== 5568725 (Uncharacterized protein) in Aedes aegypti [Q173M6] ==

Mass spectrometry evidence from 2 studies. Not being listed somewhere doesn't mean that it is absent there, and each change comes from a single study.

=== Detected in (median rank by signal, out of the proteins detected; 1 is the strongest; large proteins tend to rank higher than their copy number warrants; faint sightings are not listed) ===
* testis (Aedes aegypti with Wolbachia pipientis) [no. 690 of 2400 (1 study)]
* midgut [no. 1900 of 2900 (1 study)]

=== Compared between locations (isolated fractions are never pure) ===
* early embryo vs testis [Aedes aegypti]: quantified only in testis (n=3)